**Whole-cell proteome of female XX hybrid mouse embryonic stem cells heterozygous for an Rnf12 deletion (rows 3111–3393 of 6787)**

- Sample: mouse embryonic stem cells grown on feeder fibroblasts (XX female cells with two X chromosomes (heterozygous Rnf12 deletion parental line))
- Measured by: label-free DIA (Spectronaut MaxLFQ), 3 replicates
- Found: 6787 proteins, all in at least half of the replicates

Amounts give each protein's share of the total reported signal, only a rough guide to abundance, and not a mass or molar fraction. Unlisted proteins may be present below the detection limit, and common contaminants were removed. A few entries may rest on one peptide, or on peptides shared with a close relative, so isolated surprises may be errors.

Gene name	Accession	Name	Abundance (ppm)
Aspscr1	Q8VBT9	Tether containing UBX domain for GLUT4	13
Lactb	Q9EP89	Serine beta-lactamase-like protein LACTB, mitochondrial	13
Aplp2	Q60709	Isoform of Q06335, Amyloid beta precursor-like protein 2	13
Espl1	P60330	Separin	13
Rfx1	P48377	MHC class II regulatory factor RFX1	13
Pcf11	G3X9Z4	Pre-mRNA cleavage complex 2 protein Pcf11	13
Cdc27	A2A6Q5	Cell division cycle protein 27 homolog	13
Cactin	Q9CS00	Splicing factor Cactin	13
Acy1	Q99JW2	Aminoacylase-1	13
Gclm	O09172	Glutamate--cysteine ligase regulatory subunit	13
Glrx5	Q80Y14	Glutaredoxin-related protein 5, mitochondrial	13
Brms1l	Q3U1T3	Breast cancer metastasis-suppressor 1-like protein	13
Flot1	O08917	Flotillin-1	13
Ccna2	P51943	Cyclin-A2	13
Slc25a10	Q9QZD8	Mitochondrial dicarboxylate carrier	13
Cpne1	Q8C166	Copine-1	13
Trp53i11	Q4QQM4	Tumor protein p53-inducible protein 11	13
Fkbp11	Q9D1M7	Peptidyl-prolyl cis-trans isomerase FKBP11	13
Med4	Q9CQA5	Mediator of RNA polymerase II transcription subunit 4	13
Ykt6	Q9CQW1	Synaptobrevin homolog YKT6	13
Hira	Q61666	Protein HIRA	13
Man2b1	O09159	Lysosomal alpha-mannosidase	13
Nelfa	Q8BG30	Negative elongation factor A	13
Ptcd2	Q8R3K3	Pentatricopeptide repeat-containing protein 2, mitochondrial	13
Gak	Q99KY4	Cyclin-G-associated kinase	13
Prdm2	A2A7B5	PR domain-containing 2, with ZNF domain	13
Memo1	Q91VH6	Protein MEMO1	13
Riok2	Q9CQS5	Serine/threonine-protein kinase RIO2	13
Ifitm1	Q9D103	Interferon-induced transmembrane protein 1	13
Hebp1	A0A140T8J4	Isoform of Q9R257, Heme-binding protein 1	13
Arl8b	Q9CQW2	ADP-ribosylation factor-like protein 8B	13
Polr3b	P59470	DNA-directed RNA polymerase III subunit RPC2	13
Slc35a4	A0A087WQH8	Isoform of Q9D321, Probable UDP-sugar transporter protein SLC35A4	13
Gusb	P12265	Beta-glucuronidase	13
Atpaf1	Q811I0	ATP synthase mitochondrial F1 complex assembly factor 1	13
Gstm1	P10649	Glutathione S-transferase Mu 1	13
Tet2	Q4JK59	Methylcytosine dioxygenase TET2	13
Txndc15	Q6P6J9	Thioredoxin domain-containing protein 15	13
Vps26b	Q8C0E2	Vacuolar protein sorting-associated protein 26B	13
Ublcp1	Q8BGR9	Ubiquitin-like domain-containing CTD phosphatase 1	13
Minpp1	Q9Z2L6	Multiple inositol polyphosphate phosphatase 1	13
Glipr2	Q9CYL5	Golgi-associated plant pathogenesis-related protein 1	13
Actr8	Q8R2S9	Actin-related protein 8	13
Pafah1b2	Q61206	Platelet-activating factor acetylhydrolase IB subunit alpha2	13
Rwdd1	Q9CQK7	RWD domain-containing protein 1	13
Surf1	P09925	Surfeit locus protein 1	13
Lamtor5	Q9D1L9	Ragulator complex protein LAMTOR5	13
Znf598	Q80YR4	E3 ubiquitin-protein ligase ZNF598	13
Etfdh	Q921G7	Electron transfer flavoprotein-ubiquinone oxidoreductase, mitochondrial	13
Dnajc15	Q78YY6	DnaJ homolog subfamily C member 15	13
Pnkd	Q69ZP3	Probable thioesterase PNKD	13
Carm1	Q9WVG6	Histone-arginine methyltransferase CARM1	13
2310022A10Rik	G5E8E3	Isoform of Q8R3Y5, RIKEN cDNA 2310022A10 gene	13
Cdc42bpb	Q7TT50	Serine/threonine-protein kinase MRCK beta	13
Hexim1	Q8R409	Protein HEXIM1	13
Hip1	Q8VD75	Huntingtin-interacting protein 1	13
Tmem33	Q9CR67	Transmembrane protein 33	13
Stk25	Q9Z2W1	Serine/threonine-protein kinase 25	13
Slk	O54988	STE20-like serine/threonine-protein kinase	13
Ptcd1	Q8C2E4	Pentatricopeptide repeat-containing protein 1, mitochondrial	13
Ccdc25	Q78PG9	Coiled-coil domain-containing protein 25	13
Snrnp27	Q8K194	U4/U6.U5 small nuclear ribonucleoprotein 27 kDa protein	13
Adar	Q99MU3	Double-stranded RNA-specific adenosine deaminase	12
Mmgt1	Q8K273	ER membrane protein complex subunit 5	12
Maip1	Q8BHE8	m-AAA protease-interacting protein 1, mitochondrial	12
Mrpl51	Q9CPY1	Large ribosomal subunit protein mL51	12
Lrrc1	Q80VQ1	Leucine-rich repeat-containing protein 1	12
Tmed5	Q9CXE7	Transmembrane emp24 domain-containing protein 5	12
Ell	O08856	RNA polymerase II elongation factor ELL	12
Tns1	A0A087WQS0	Isoform of E9Q0S6, Tensin 1	12
Cripto	P51865	Teratocarcinoma-derived growth factor	12
Srpk2	O54781	SRSF protein kinase 2	12
Stam	P70297	Signal transducing adapter molecule 1	12
Sun2	Q8BJS4	SUN domain-containing protein 2	12
Col6a3	E9PWQ3	Collagen, type VI, alpha 3	12
Diablo	Q9JIQ3	Diablo IAP-binding mitochondrial protein	12
Anxa3	O35639	Annexin A3	12
Kansl1	A2A5Y4	Isoform of Q80TG1, KAT8 regulatory NSL complex subunit 1	12
Git1	Q68FF6	ARF GTPase-activating protein GIT1	12
Cip2a	Q8BWY9	Protein CIP2A	12
Septin1	P42209	Septin-1	12
Fastkd5	Q7TMV3	FAST kinase domain-containing protein 5, mitochondrial	12
Mreg	Q6NVG5	Melanoregulin	12
Bag3	Q9JLV1	BAG family molecular chaperone regulator 3	12
Anapc5	Q8BTZ4	Anaphase-promoting complex subunit 5	12
Mms19	Q9D071	MMS19 nucleotide excision repair protein homolog	12
Fmnl2	A2APV2	Formin-like protein 2	12
Magt1	Q9CQY5	Dolichyl-diphosphooligosaccharide--protein glycosyltransferase subunit MAGT1	12
Psmd9	Q9CR00	26S proteasome non-ATPase regulatory subunit 9	12
Tut1	Q8R3F9	Speckle targeted PIP5K1A-regulated poly(A) polymerase	12
Pdzd11	Q9CZG9	PDZ domain-containing protein 11	12
Bex1	Q9R224	Protein BEX1	12
Htt	P42859	Huntingtin	12
Hmgn5	Q9JL35	High mobility group nucleosome-binding domain-containing protein 5	12
Zmym1	Q3TJB1	Zinc finger, MYM domain-containing 1	12
Rnaseh2a	Q9CWY8	Ribonuclease H2 subunit A	12
Wwp2	Q9DBH0	NEDD4-like E3 ubiquitin-protein ligase WWP2	12
Yeats4	Q9CR11	YEATS domain-containing protein 4	12
Mlf2	Q99KX1	Myeloid leukemia factor 2	12
Gtf2b	P62915	Transcription initiation factor IIB	12
Pygb	Q8CI94	Glycogen phosphorylase, brain form	12
Rfx2	P48379	DNA-binding protein RFX2	12
Impdh1	P50096	Inosine-5'-monophosphate dehydrogenase 1	12
Mgme1	Q9CXC3	Mitochondrial genome maintenance exonuclease 1	12
Chek1	O35280	Serine/threonine-protein kinase Chk1	12
Qrsl1	Q9CZN8	Glutamyl-tRNA(Gln) amidotransferase subunit A, mitochondrial	12
Fam114a2	Q8VE88	Protein FAM114A2	12
Rreb1	Q3UH06	Ras-responsive element-binding protein 1	12
Ppp3ca	P63328	Protein phosphatase 3 catalytic subunit alpha	12
Pde12	Q3TIU4	2',5'-phosphodiesterase 12	12
Eloa	Q8CB77	Elongin-A	12
Pole	Q9WVF7	DNA polymerase epsilon catalytic subunit A	12
Ssu72	Q9CY97	RNA polymerase II subunit A C-terminal domain phosphatase SSU72	12
Tsr2	Q8C8T8	Pre-rRNA-processing protein TSR2 homolog	12
Selenof	Q9ERR7	Selenoprotein F	12
Capg	Q99LB4	Isoform of P24452, Macrophage-capping protein	12
Iscu	Q9D7P6	Iron-sulfur cluster assembly enzyme ISCU	12
Ddah2	Q99LD8	Putative hydrolase DDAH2	12
Cdkn2aipnl	Q9D211	CDKN2AIP N-terminal-like protein	12
Hic2	Q9JLZ6	Hypermethylated in cancer 2 protein	12
Parp2	O88554	Poly [ADP-ribose] polymerase 2	12
Hmgcr	Q01237	3-hydroxy-3-methylglutaryl-coenzyme A reductase	12
ENSEMBL:ENSBTAP00000032840	ENSEMBL:ENSBTAP00000032840	(Bos taurus) similar to apolipoprotein B, partial	12
Epb41l1	A2AUK5	Isoform of Q9Z2H5, Band 4.1-like protein 1	12
Topors	Q80Z37	E3 ubiquitin-protein ligase Topors	12
Pmf1	Q9CPV5	Polyamine-modulated factor 1	12
Pcyt1b	Q811Q9	Choline-phosphate cytidylyltransferase B	12
Apobec2	Q9WV35	C->U-editing enzyme APOBEC-2	12
Rnaseh2c	Q9CQ18	Ribonuclease H2 subunit C	12
Bnip3l	Q9Z2F7	BCL2/adenovirus E1B 19 kDa protein-interacting protein 3-like	12
Vmp1	Q99KU0	Vacuole membrane protein 1	12
Tubgcp2	Q921G8	Gamma-tubulin complex component 2	12
Ddx55	Q6ZPL9	ATP-dependent RNA helicase DDX55	12
Ostf1	Q62422	Osteoclast-stimulating factor 1	12
Polr3e	Q9CZT4	DNA-directed RNA polymerase III subunit RPC5	12
Daam1	Q8BPM0	Disheveled-associated activator of morphogenesis 1	12
Nedd4l	Q8CFI0	E3 ubiquitin-protein ligase NEDD4-like	12
Mest	Q07646	Mesoderm-specific transcript protein	12
Selenoh	Q3UQA7	Selenoprotein H	12
Arl2	Q9D0J4	ADP-ribosylation factor-like protein 2	12
Ccdc9	D3YW42	Isoform of Q8VC31, Coiled-coil domain-containing protein 9	12
Alg5	Q9DB25	Dolichyl-phosphate beta-glucosyltransferase	12
Casz1	Q9CWL2	Zinc finger protein castor homolog 1	12
Gtf3c5	Q8R2T8	General transcription factor 3C polypeptide 5	12
Pgm1	Q9D0F9	Phosphoglucomutase-1	12
Dr1	Q91WV0	Protein Dr1	12
Gmfb	Q9CQI3	Glia maturation factor beta	12
Morc2a	Q69ZX6	ATPase MORC2A	12
Sel1l	Q9Z2G6	Protein sel-1 homolog 1	12
Gabpa	Q00422	GA-binding protein alpha chain	12
Itch	Q8C863	E3 ubiquitin-protein ligase Itchy	12
Osgep	Q8BWU5	tRNA N6-adenosine threonylcarbamoyltransferase	12
Nsun4	Q9CZ57	5-cytosine rRNA methyltransferase NSUN4	12
Pgs1	Q8BHF7	CDP-diacylglycerol--glycerol-3-phosphate 3-phosphatidyltransferase, mitochondrial	12
Jagn1	Q5XKN4	Protein jagunal homolog 1	12
Nectin1	Q9JKF6	Nectin-1	12
Gng3	P63216	Guanine nucleotide-binding protein G(I)/G(S)/G(O) subunit gamma-3	12
Nfyb	P63139	Nuclear transcription factor Y subunit beta	12
Kansl3	A2RSY1	KAT8 regulatory NSL complex subunit 3	12
Pdp1	Q3UV70	[Pyruvate dehydrogenase [acetyl-transferring]]-phosphatase 1, mitochondrial	12
Naxe	Q8K4Z3	NAD(P)H-hydrate epimerase	12
Actr5	Q80US4	Actin-related protein 5	12
Nefl	P08551	Neurofilament light polypeptide	12
Zfp808	B8JJZ4	Zinc finger protein 808	12
Ppp1r18	Q8BQ30	Phostensin	12
Tubg1	P83887	Tubulin gamma-1 chain	12
Isca2	Q9DCB8	Iron-sulfur cluster assembly 2 homolog, mitochondrial	12
Eif1	P48024	Eukaryotic translation initiation factor 1	12
Dera	Q91YP3	Deoxyribose-phosphate aldolase	12
Irf2bp1	Q8R3Y8	Interferon regulatory factor 2-binding protein 1	12
Retreg3	Q9CQV4	Reticulophagy regulator 3	12
Camk2g	Q923T9	Calcium/calmodulin-dependent protein kinase type II subunit gamma	11
Ino80c	Q8BHA0	INO80 complex subunit C	11
Resf1	Q5DTW7	Retroelement silencing factor 1	11
Rabggta	Q9JHK4	Geranylgeranyl transferase type-2 subunit alpha	11
Gnpat	P98192	Dihydroxyacetone phosphate acyltransferase	11
Washc5	Q8C2E7	WASH complex subunit 5	11
Enpp3	Q6DYE8	Ectonucleotide pyrophosphatase/phosphodiesterase family member 3	11
Phf10	Q9D8M7	PHD finger protein 10	11
Ccdc59	Q8R2N0	Thyroid transcription factor 1-associated protein 26	11
Fblim1	Q71FD7	Filamin-binding LIM protein 1	11
Mrps33	Q9D2R8	Small ribosomal subunit protein mS33	11
Gpn3	Q9D3W4	GPN-loop GTPase 3	11
Zyx	Q62523	Zyxin	11
Lpcat3	Q91V01	Lysophospholipid acyltransferase 5	11
Nelfb	Q8C4Y3	Negative elongation factor B	11
Znf568	E9PYI1	Zinc finger protein 568	11
Fam169a	Q5XG69	Soluble lamin-associated protein of 75 kDa	11
Eea1	Q8BL66	Early endosome antigen 1	11
Nceh1	Q8BLF1	Neutral cholesterol ester hydrolase 1	11
Pold3	Q9EQ28	DNA polymerase delta subunit 3	11
Ncapg2	Q6DFV1	Condensin-2 complex subunit G2	11
Cdc123	Q8CII2	Translation initiation factor eIF2 assembly protein	11
Mrpl48	Q8JZS9	Large ribosomal subunit protein mL48	11
Arrb2	Q91YI4	Beta-arrestin-2	11
Lypla1	P97823	Acyl-protein thioesterase 1	11
Stxbp3	Q60770	Syntaxin-binding protein 3	11
Ank3	G5E8K5	Ankyrin-3	11
Setx	A2AKX3	Probable helicase senataxin	11
Myo1e	E9Q634	Unconventional myosin-Ie	11
Ubac2	Q8R1K1	Ubiquitin-associated domain-containing protein 2	11
Ice1	E9Q286	Little elongation complex subunit 1	11
Ppt1	O88531	Palmitoyl-protein thioesterase 1	11
Hbs1l	Q69ZS7	HBS1-like protein	11
Rpap1	Q80TE0	RNA polymerase II-associated protein 1	11
Zwint	Q9CQU5	Outer kinetochore KNL1 complex subunit ZWINT	11
Tmem14c	Q9CQN6	Transmembrane protein 14C	11
Mrpl33	Q9CQP0	Large ribosomal subunit protein bL33m	11
Sypl1	O09117	Synaptophysin-like protein 1	11
Wdr70	Q3TWF6	WD repeat-containing protein 70	11
Myl12a	Q6ZWQ9	Isoform of Q3THE2, Myosin, light chain 12A, regulatory, non-sarcomeric	11
Psmg1	Q9JK23	Proteasome assembly chaperone 1	11
Timm17a	Q9Z0V8	Mitochondrial import inner membrane translocase subunit Tim17-A	11
Ndufa3	Q9CQ91	NADH dehydrogenase [ubiquinone] 1 alpha subcomplex subunit 3	11
Gpnmb	Q99P91	Transmembrane glycoprotein NMB	11
Yipf3	Q3UDR8	Protein YIPF3	11
Isoc1	Q91V64	Isochorismatase domain-containing protein 1	11
Sdf2	Q9DCT5	Stromal cell-derived factor 2	11
Eif3j1	Q3UGC7	Eukaryotic translation initiation factor 3 subunit J-A	11
Gm27029	A2A4P3	Gm27029 readthrough, Predicted gene, 27029	11
Mrpl54	Q9CPW3	Large ribosomal subunit protein mL54	11
Ago1	Q8CJG1	Protein argonaute-1	11
Mtg1	Q8R2R6	Mitochondrial ribosome-associated GTPase 1	11
Sigmar1	O55242	Sigma non-opioid intracellular receptor 1	11
Nisch	Q80TM9	Nischarin	11
Pigk	Q9CXY9	GPI-anchor transamidase	11
Ncoa3	A2A468	Isoform of O09000, Nuclear receptor coactivator	11
Pex19	Q8VCI5	Peroxisomal biogenesis factor 19	11
Dynlt1	P51807	Dynein light chain Tctex-type 1	11
Crebbp	P45481	Histone lysine acetyltransferase CREBBP	11
Osbpl9	A2A8Z1	Oxysterol-binding protein-related protein 9	11
Ptgr3	Q8BGC4	Prostaglandin reductase-3	11
Slc39a10	Q6P5F6	Zinc transporter ZIP10	11
Pcgf2	P23798	Polycomb group RING finger protein 2	11
Uqcc5	Q8C1Q6	Ubiquinol-cytochrome c reductase complex assembly factor 5	11
Stx7	O70439	Syntaxin-7	11
Csrp1	P97315	Cysteine and glycine-rich protein 1	11
Ankmy2	Q3TPE9	Ankyrin repeat and MYND domain-containing protein 2	11
Mfsd10	Q9D2V8	Major facilitator superfamily domain-containing protein 10	11
Sipa1l1	Q8C0T5	Signal-induced proliferation-associated 1-like protein 1	11
Spp1	P10923	Osteopontin	11
Ice2	Q3UZ18	Little elongation complex subunit 2	11
Gpn1	Q8VCE2	GPN-loop GTPase 1	11
Rnf40	Q3U319	E3 ubiquitin-protein ligase BRE1B	11
Enoph1	Q8BGB7	Enolase-phosphatase E1	11
Stx5	Q8K1E0	Syntaxin-5	11
Usp8	Q80U87	Ubiquitin carboxyl-terminal hydrolase 8	11
Ergic3	Q9CQE7	Endoplasmic reticulum-Golgi intermediate compartment protein 3	11
Ube2a	Q9Z255	Ubiquitin-conjugating enzyme E2 A	11
Wbp2	P97765	WW domain-binding protein 2	11
Mtco1	P00397	Cytochrome c oxidase subunit 1	11
Acsf2	Q8VCW8	Medium-chain acyl-CoA ligase ACSF2, mitochondrial	11
Trip10	Q8CJ53	Cdc42-interacting protein 4	11
Dnajb1	Q9QYJ3	DnaJ homolog subfamily B member 1	11
Baz2b	A2AUY4	Bromodomain adjacent to zinc finger domain protein 2B	11
Abhd10	Q6PE15	Palmitoyl-protein thioesterase ABHD10, mitochondrial	11
Dtnb	O70585	Dystrobrevin beta	11
Ing5	Q9D8Y8	Inhibitor of growth protein 5	11
Mcrs1	Q99L90	Microspherule protein 1	11
Mapk14	P47811	Mitogen-activated protein kinase 14	11
Camlg	P49070	Guided entry of tail-anchored proteins factor CAMLG	11
Gpt2	Q8BGT5	Alanine aminotransferase 2	11
Brd7	O88665	Bromodomain-containing protein 7	11
Ube3c	Q80U95	Ubiquitin-protein ligase E3C	11
Ttf1	Q62187	Transcription termination factor 1	11
Odf2	A3KGV1	Outer dense fiber protein 2	11
Crlf3	Q9Z2L7	Cytokine receptor-like factor 3	11
Rnpc3	Q3UZ01	RNA-binding region-containing protein 3	11
Fth1	P09528	Ferritin heavy chain	11
Stat1	A0A087WSP5	Isoform of P42225, Signal transducer and activator of transcription	11
Cavin2	Q63918	Caveolae-associated protein 2	11
Rsrc2	A2RTL5	Arginine/serine-rich coiled-coil protein 2	11
Tgs1	Q923W1	Trimethylguanosine synthase	11
Armc8	G3X920	Isoform of Q9DBR3, Armadillo repeat-containing protein 8	11
Pvr	Q8K094	Poliovirus receptor	11
Npat	Q8BMA5	Protein NPAT	10
Coq4	Q8BGB8	Ubiquinone biosynthesis protein COQ4 homolog, mitochondrial	10
Septin3	Q9Z1S5	Neuronal-specific septin-3	10
Ada	P03958	Adenosine deaminase	10
Plpbp	Q9Z2Y8	Pyridoxal phosphate homeostasis protein	10
Med27	Q9DB40	Mediator of RNA polymerase II transcription subunit 27	10
Tsnax	Q9QZE7	Translin-associated protein X	10
Dcaf8	Q8N7N5	DDB1- and CUL4-associated factor 8	10